== Phospholipids and acylcarnitines in human pluripotent stem cell-derived lung progenitor cells ==

Lung progenitor cells were derived in vitro from human pluripotent stem cells, via definitive endoderm and anterior foregut endoderm. The starting lines included a wild type and lines lacking surfactant protein B (SFTPB), a protein essential for lung surfactant function after birth. The progenitors were identified by the surface marker CPM. A commercial targeted kit measured a fixed panel of phosphatidylcholines, lysophosphatidylcholines, sphingomyelins, carnitine and acylcarnitines by flow-injection tandem mass spectrometry.

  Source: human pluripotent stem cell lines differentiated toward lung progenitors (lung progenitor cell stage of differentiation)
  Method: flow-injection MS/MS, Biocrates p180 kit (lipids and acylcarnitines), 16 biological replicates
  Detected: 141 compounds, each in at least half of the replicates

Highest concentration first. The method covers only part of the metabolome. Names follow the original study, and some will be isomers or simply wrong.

Molecule	Detected in
PC 34:1	16/16
PC 36:2	16/16
PC 32:0	16/16
PC 32:1	16/16
SM 34:0;O2	16/16
PC 34:2	16/16
PC 30:0	16/16
PC 36:1	16/16
PC 36:3	16/16
SM 42:1;O2	16/16
PC 38:4	16/16
PC 38:3	16/16
PC 36:4	16/16
SM 42:0;O2	16/16
PC 38:5	16/16
PC 32:2	16/16
PC O-34:1	16/16
PC 34:3	16/16
SM 36:0;O2	16/16
LPC 14:0	16/16
PC O-34:2	16/16
PC O-32:1	16/16
PC 38:6	16/16
PC 40:5	16/16
PC 40:4	16/16
PC O-38:5	16/16
PC 40:6	16/16
PC O-36:2	16/16
PC O-36:5	16/16
PC O-36:1	16/16
Carnitine	16/16
PC 36:5	16/16
PC O-38:4	16/16
PC O-38:6	16/16
PC O-34:0	16/16
PC O-36:3	16/16
PC O-36:4	16/16
PC O-42:0	16/16
PC 40:3	16/16
PC O-32:2	16/16
PC O-36:0	16/16
PC 26:0	16/16
PC 32:3	16/16
PC O-34:3	16/16
PC 36:0	16/16
PC O-40:5	16/16
PC 34:4	16/16
PC O-30:0	16/16
SM 36:1;O2	16/16
CAR 5:0;OH or CAR 4:0;DC;Me	16/16
LPC 16:0	16/16
PC 28:1	16/16
PC O-40:6	16/16
SM 34:1;O2	16/16
PC O-38:2	16/16
PC 38:0	16/16
PC O-38:0	16/16
PC 42:6	16/16
PC O-42:5	16/16
PC 40:2	16/16
PC 40:1	16/16
PC O-38:1	16/16
PC O-30:1	16/16
CAR 16:0;OH	16/16
PC 38:1	14/16
PC 42:5	16/16
LPC 18:0	16/16
SM 40:2;O3	15/16
LPC 18:1	16/16
LPC 28:0	16/16
CAR 5:0	16/16
CAR 8:0	16/16
PC O-42:1	16/16
PC 30:2	15/16
CAR 12:0	16/16
PC 36:6	16/16
SM 34:1;O3	16/16
SM 44:1;O2	15/16
LPC 26:0	16/16
CAR 5:1	16/16
LPC 20:3	16/16
PC 42:4	16/16
PC O-40:1	16/16
PC O-40:2	16/16
SM 40:1;O3	16/16
CAR 12:0;DC	16/16
CAR 5:0;DC;Me	16/16
CAR 10:2	16/16
LPC 28:1	16/16
SM 32:1;O3	16/16
CAR 10:0	16/16
CAR 16:1	16/16
PC 42:2	16/16
CAR 14:0	16/16
CAR 16:1;OH	16/16
CAR 2:0	16/16
CAR 7:0;DC	16/16
CAR 16:0	16/16
CAR 16:2	16/16
LPC 20:4	16/16
PC O-42:2	16/16
SM 38:2;O2	15/16
CAR 18:1	16/16
SM 42:1;O3	14/16
LPC 24:0	16/16
LPC 16:1	16/16
CAR 14:1;OH	16/16
CAR 16:2;OH	16/16
CAR 18:0	16/16
PC O-44:5	16/16
PC O-44:6	16/16
CAR 5:0;DC or CAR 6:0;OH	16/16
CAR 18:1;OH	16/16
CAR 12:1	16/16
LPC 18:2	16/16
CAR 10:1	16/16
CAR 18:2	16/16
CAR 6:0 or CAR 4:1;DC	16/16
CAR 6:1	16/16
PC O-42:3	16/16
CAR 9:0	16/16
PC 42:0	16/16
PC O-44:4	16/16
CAR 5:1;DC	16/16
CAR 3:0	16/16
SM 44:0;O2	14/16
CAR 14:2	16/16
CAR 4:0	16/16
LPC 26:1	16/16
CAR 14:1	16/16
PC 42:1	16/16
CAR 14:2;OH	16/16
PC 24:0	16/16
PC O-44:3	16/16
PC O-42:4	11/16
LPC 17:0	16/16
CAR 3:0;OH	16/16
PC O-30:2	16/16
CAR 3:0;O2 or CAR 4:0;O	16/16
CAR 4:1	16/16
CAR 3:1	16/16

Phosphatidylcholines dominate, with PC 34:1 well ahead of PC 36:2, PC 32:0 and PC 32:1. Saturated PC 32:0 is the summed composition that would include dipalmitoyl-PC, the main surfactant lipid, although isomers are not resolved by this method. Acylcarnitines are mostly low in the ranking. The replicates are repeated differentiations from a small number of cell lines rather than independent individuals.